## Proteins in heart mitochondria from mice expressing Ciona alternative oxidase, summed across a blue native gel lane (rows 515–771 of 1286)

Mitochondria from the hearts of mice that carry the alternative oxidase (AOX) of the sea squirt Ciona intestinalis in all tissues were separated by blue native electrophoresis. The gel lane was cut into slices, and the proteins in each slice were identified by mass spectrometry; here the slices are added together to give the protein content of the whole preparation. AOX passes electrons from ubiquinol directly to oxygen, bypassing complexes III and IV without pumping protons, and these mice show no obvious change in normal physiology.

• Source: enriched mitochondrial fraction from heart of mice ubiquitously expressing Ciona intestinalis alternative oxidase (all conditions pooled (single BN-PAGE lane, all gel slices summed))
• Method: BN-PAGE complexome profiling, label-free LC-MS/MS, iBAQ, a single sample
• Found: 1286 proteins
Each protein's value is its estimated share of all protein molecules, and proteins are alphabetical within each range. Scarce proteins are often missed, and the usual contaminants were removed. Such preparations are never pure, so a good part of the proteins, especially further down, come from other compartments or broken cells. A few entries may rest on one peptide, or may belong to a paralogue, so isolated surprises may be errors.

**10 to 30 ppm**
gene_name,protein
1700029P11Rik,Protein 1700029P11Rik
2410002F23Rik,Protein 2410002F23Rik
Abhd11,"Abhydrolase domain containing 11, isoform CRA_b"
Acad8,"Isobutyryl-CoA dehydrogenase, mitochondrial"
Acox1,Peroxisomal acyl-coenzyme A oxidase 1
Adgrg6,Adhesion G-protein coupled receptor G6
Adprhl1,Inactive ADP-ribosyltransferase ARH2
Adsl,Adenylosuccinate lyase
Agk,"Acylglycerol kinase, mitochondrial"
Anxa3,Annexin
Apba2,Amyloid beta A4 precursor protein-binding family A member 2
Aplp1,Putative uncharacterized protein
Apobec2,C->U-editing enzyme APOBEC-2
Apoc3,Apolipoprotein C-III
Arhgef18,Rho guanine nucleotide exchange factor 18
Atp2b3,Calcium-transporting ATPase
Bax,Bcl2-associated X protein kappa isoform
Bckdhb,"2-oxoisovalerate dehydrogenase subunit beta, mitochondrial"
Calu,Calumenin
Cap1,Adenylyl cyclase-associated protein
Capns1,Calpain small subunit 1
Cavin4,Caveolae-associated protein 4
Cbr1,Carbonyl reductase 1
Ccdc90b,"Coiled-coil domain-containing protein 90B, mitochondrial"
Cdh7,"Cadherin 7, type 2"
Clpp,ATP-dependent Clp protease proteolytic subunit
Cltb,Putative uncharacterized protein
Coa7,Cytochrome c oxidase assembly factor 7
Coq10a,Protein Coq10a
Coq5,"2-methoxy-6-polyprenyl-1,4-benzoquinol methylase, mitochondrial"
Coq6,"Ubiquinone biosynthesis monooxygenase COQ6, mitochondrial"
Ctsb,Putative uncharacterized protein
Cyb5r1,NADH-cytochrome b5 reductase 1
Cyb5r3,NADH-cytochrome b5 reductase
Dusp3,Dual-specificity protein phosphatase 3
Dynll2,"Dynein light chain 2, cytoplasmic"
Ehd1,Putative uncharacterized protein
Ehd2,EH domain-containing protein 2
Eif4a2,Eukaryotic translation initiation factor 4A2
Eno2,"Enolase 2, gamma neuronal, isoform CRA_a"
Fahd1,"Oxaloacetate tautomerase FAHD1, mitochondrial"
Fahd2a,"Oxaloacetate tautomerase Fahd2a, mitochondrial"
Fgb,"Fibrinogen, B beta polypeptide, isoform CRA_a"
Fgd3,"FYVE, RhoGEF and PH domain containing 3, isoform CRA_b"
Fxn,Fxn protein
Gc,Vitamin D-binding protein
Glod4,Glyoxalase domain-containing protein 4
Gm10036,Uncharacterized protein
Gm10823,Uncharacterized protein
Gm5592,Uncharacterized protein C2orf78 homolog
Gm561,"Gene model 561, (NCBI)"
Gmpr,GMP reductase 1
Gng12,Guanine nucleotide-binding protein G(I)/G(S)/G(O) subunit gamma-12
Gng4,Guanine nucleotide-binding protein subunit gamma
Gpd2,"Glycerol-3-phosphate dehydrogenase, mitochondrial"
Gpi,Glucose-6-phosphate isomerase
Grpel1,"GrpE protein homolog 1, mitochondrial"
Gsta4,Glutathione S-transferase A4
Hbb-b2,Beta-2-globin
Hnrnpab,"Heterogeneous nuclear ribonucleoprotein A/B, isoform CRA_b"
Hnrnpk,Heterogeneous nuclear ribonucleoprotein K
Hnrnpll,Putative uncharacterized protein
Hp,Haptoglobin
Hpx,Hemopexin
Hspa4,Heat shock protein 4
Hspb2,Heat shock protein beta-2
Htra2,"Serine protease HTRA2, mitochondrial"
Igkc,Kappa light chain C_region
Isoc2a,Isoc2a protein
Kif6,Kinesin-like protein
Kng1,Kininogen-1
L2hgdh,"L-2-hydroxyglutarate dehydrogenase, mitochondrial"
Lamb1,Putative uncharacterized protein
Lins,Protein Lines homolog
Lypla1,Acyl-protein thioesterase 1
Mccc2,Methylcrotonoyl-Coenzyme A carboxylase 2 (Beta)
mCG_126872,Serine/threonine-protein phosphatase
Mfn1,MKIAA4032 protein
Mgl2,Protein Mgl2
Mgst1,Microsomal glutathione S-transferase 1
Mif,"MCG3124, isoform CRA_b"
Mut,Mut protein
Nedd8,"Neural cell expressed, developmentally down-regulated gene 8, isoform CRA_a"
Nid1,Nidogen-1
Nup107,Putative uncharacterized protein
Olfr1093,Olfactory receptor
Olfr1496,Olfactory receptor
Park7,Parkinson disease protein 7 homolog
Parl,"Presenilins-associated rhomboid-like protein, mitochondrial"
Parp4,Protein mono-ADP-ribosyltransferase PARP4
Perm1,PGC-1 and ERR-induced regulator in muscle protein 1
Pfkm,ATP-dependent 6-phosphofructokinase
Phpt1,14 kDa phosphohistidine phosphatase
Plin3,Perilipin-3
Plp2,Proteolipid protein 2
Ppa2,"Inorganic pyrophosphatase 2, mitochondrial"
Prkar2a,cAMP-dependent protein kinase type II-alpha regulatory subunit
Prxl2b,Prostamide/prostaglandin F synthase
Ptprn,Ptprn protein
Qdpr,Dihydropteridine reductase
Rab18,"RAB18, member RAS oncogene family, isoform CRA_a"
Rab5b,"RAB5B, member RAS oncogene family"
Rgs10,Regulator of G-protein signalling 10
Rplp0,"Ribosomal protein, large, P0"
Rps10,40S ribosomal protein S10
Rps14,Putative uncharacterized protein
Rps19,Rps19 protein
Rps28,40S ribosomal protein S28
Rpsa,Laminin receptor
Rtn4ip1,"NAD(P)H oxidoreductase RTN4IP1, mitochondrial"
Ryr2,Ryanodine receptor 2
S100a10,Putative uncharacterized protein
Serpinh1,Putative uncharacterized protein
Shmt2,"Serine hydroxymethyltransferase, mitochondrial"
Slmap,Sarcolemmal membrane-associated protein
Smyd1,"SET and MYND domain containing 1, isoform CRA_a"
Spryd4,SPRY domain-containing protein 4
Stoml2,"Stomatin-like protein 2, mitochondrial"
Suds3,Sin3 histone deacetylase corepressor complex component SDS3
Taco1,Translational activator of cytochrome c oxidase 1
Tagln,Transgelin
Timm29,Mitochondrial import inner membrane translocase subunit Tim29
Timmdc1,"Complex I assembly factor TIMMDC1, mitochondrial"
Tmem248,Transmembrane protein 248
Tmem38a,Trimeric intracellular cation channel type A
Tmx1,Thioredoxin-related transmembrane protein 1
Tomm40l,Putative uncharacterized protein
Trappc8,Uncharacterized protein
Trim30a,Putative uncharacterized protein
Trmu,Mitochondrial tRNA-specific 2-thiouridylase 1
Tyw1,S-adenosyl-L-methionine-dependent tRNA 4-demethylwyosine synthase
Usp48,Ubiquitin carboxyl-terminal hydrolase 48
Vcl,Vinculin
Wdr1,Putative uncharacterized protein
Xdh,Putative uncharacterized protein
Zadh2,"Zinc binding alcohol dehydrogenase, domain containing 2"
Zcchc18,Zinc finger CCHC domain-containing protein 18

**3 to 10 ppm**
gene,name
3100002H09Rik,Protein 3100002H09Rik
Acp1,"Acid phosphatase 1, soluble"
Actg1,Gamma actin-like protein
Actn4,Non-muscle alpha-actinin 4
Actr1a,Alpha-centractin
Acyp2,Acylphosphatase-2
Adam32,Disintegrin and metalloproteinase domain-containing protein 32
Ago1,Protein argonaute-1
Agpat3,1-acyl-sn-glycerol-3-phosphate acyltransferase gamma
Ak4,"Adenylate kinase 4, mitochondrial"
Akr7a2,Aflatoxin B1 aldehyde reductase member 2
Alad,Delta-aminolevulinic acid dehydratase
Arf5,ADP-ribosylation factor 5
Arhgdib,Rho GDP-dissociation inhibitor 2
Atp1a3,"ATPase, Na+/K+ transporting, alpha 3 polypeptide"
Atp6v1e1,V-type proton ATPase subunit E 1
Bcam,Putative uncharacterized protein
Bckdha,"2-oxoisovalerate dehydrogenase subunit alpha, mitochondrial"
Capn3,Putative uncharacterized protein
Cav1,Caveolin
Cavin2,Caveolae-associated protein 2
Cbr4,3-oxoacyl-[acyl-carrier-protein] reductase
Ccdc149,Protein Ccdc149
Cct5,T-complex protein 1 subunit epsilon
Cds2,Phosphatidate cytidylyltransferase
Ces3b,Carboxylesterase 3B
Chchd10,CHCH domain-containing protein
Chchd4,Mitochondrial intermembrane space import and assembly protein 40
Chrne,Acetylcholine receptor epsilon subunit
Ckb,Creatine kinase B-type
Clpb,Putative uncharacterized protein
Clta,Clathrin light chain A
Col15a1,Collagen alpha-1(XV) chain
Csf2rb,Interleukin 3 receptor-like protein
Dcakd,Dephospho-CoA kinase domain-containing protein
Dcn,Decorin
Dnpep,Aspartyl aminopeptidase
Dpysl2,Dihydropyrimidinase-related protein 2
Dync1h1,Cytoplasmic dynein 1 heavy chain 1
Dynlt3,"Dynein light chain Tctex-type 3, isoform CRA_d"
E330034G19Rik,Disks large homolog 5 N-terminal domain-containing protein
Echdc2,"Enoyl-CoA hydratase domain-containing protein 2, mitochondrial"
Eif4h,"Williams-Beuren syndrome chromosome region 1 homolog (Human), isoform CRA_b"
Eno1,Enolase
Erp44,Putative uncharacterized protein
Fga,Fibrinogen alpha chain
Fhl1,Four and a half LIM domains protein 1
Fhod3,FH1/FH2 domain-containing protein 3
Flot2,Putative uncharacterized protein
Gbp8,Guanylate binding protein 8
Gcc2,GRIP and coiled-coil domain-containing protein 2
Get3,ATPase GET3
Glrx3,Glutaredoxin-3
Gm10466,Uncharacterized protein
Gm9493,Protein Gm9493
Gpr161,G-protein coupled receptor 161
Gstm5,Glutathione S-transferase Mu 5
Gstm7,Gstm7 protein
Gstz1,"Brain cDNA, clone MNCb-6148, similar to Mus musculus glutathione transferase zeta 1 (maleylacetoacetate isomerase) (Gstz1), mRNA"
Gyk,glycerol kinase
Hikeshi,Protein Hikeshi
Hmgcl,Putative uncharacterized protein
Igf2bp1,Insulin-like growth factor 2 mRNA-binding protein 1
Igha,Protein Igha
Il1rap,Interleukin-1 receptor accessory protein
Lamp1,Lamp1 protein
Lcmt1,Lcmt1 protein
Lonp1,"Lon protease homolog, mitochondrial"
Lyrm4,LYR motif-containing protein 4
Mcur1,Mitochondrial calcium uniporter regulator 1
Mms22l,Protein MMS22-like
Mpi,Mannose-6-phosphate isomerase
Msn,Msn protein
Msrb3,"Methionine-R-sulfoxide reductase B3, mitochondrial"
Mug1,Murinoglobulin-1
Nampt,Putative uncharacterized protein
Neurod4,NeuroD4
Nfu1,"NFU1 iron-sulfur cluster scaffold homolog, mitochondrial"
Nit2,Omega-amidase NIT2
Nudt8,Mitochondrial coenzyme A diphosphatase NUDT8
Nxf2,Tip-associated protein
Ociad1,OCIA domain-containing protein 1
Pcyox1,Putative uncharacterized protein
Plin4,Perilipin-4
Pmpca,Putative uncharacterized protein
Popdc1,Popeye domain-containing protein 1
Popdc2,Popdc2 protein
Ppp1r14c,Protein phosphatase 1 regulatory subunit 14C
Ppp4r4,Serine/threonine-protein phosphatase 4 regulatory subunit 4
Prkaca,cAMP-dependent protein kinase catalytic subunit alpha
Ptpn13,Putative uncharacterized protein
Ptpre,Ptpre protein
Rack1,Small ribosomal subunit protein RACK1
Rara,Rara protein
Rpl12,Putative uncharacterized protein
Rpl14,Putative uncharacterized protein
Rpl23,60S ribosomal protein L23
Rps16,Small ribosomal subunit protein uS9
Rps18,40S ribosomal protein S18
Selenbp1,Selenium-binding protein 1
Serpinb6a,Serpin B6
Sgcb,Beta-sarcoglycan
Sgcd,"Sarcoglycan, delta (Dystrophin-associated glycoprotein)"
Sirt5,"NAD-dependent protein deacylase sirtuin-5, mitochondrial"
Smarcc1,Putative uncharacterized protein
Smim12,Small integral membrane protein 12
Smurf1,Putative uncharacterized protein
Tfam,"Transcription factor A, mitochondrial"
Tmem191,Transmembrane protein 191
Tomm70a,Mitochondrial import receptor subunit TOM70
Tpd52l2,Tumor protein D54
Trim80,Protein Trim80
Trpm3,Transient receptor potential cation channel subfamily M member 3
Uba1,"Ubiquitin-activating enzyme E1, Chr X"
Umod,Uromodulin
Vps35,Putative uncharacterized protein
Wdr76,WD repeat-containing protein 76
Ywhab,"Tyrosine 3-monooxygenase/tryptophan 5-monooxygenase activation protein, beta polypeptide"
Ywhah,14-3-3 protein eta
Ywhaq,14-3-3 protein theta